**NP_001090937.1 cytochrome c oxidase subunit NDUFA4, Sus scrofa**

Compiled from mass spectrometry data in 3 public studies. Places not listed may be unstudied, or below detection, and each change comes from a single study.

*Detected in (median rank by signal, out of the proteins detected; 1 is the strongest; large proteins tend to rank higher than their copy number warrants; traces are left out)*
skeletal muscle (thigh) | rank 260 of 1700 (1 study)
heart | rank 240 of 1300 (2 studies, 170 to 320)
skeletal muscle (upper arm) | rank 270 of 1600 (1 study)
skeletal muscle | rank 350 of 1800 (2 studies, 310 to 400)
triceps brachii muscle | rank 280 of 950 (1 study)
biceps femoris muscle | rank 370 of 910 (1 study)
muscle satellite cells | rank 1100 of 2700 (1 study)

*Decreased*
skeletal muscle of domestic pigs | DMD exon 52 deletion vs wild type, younger than 1 week | 2x (n=4)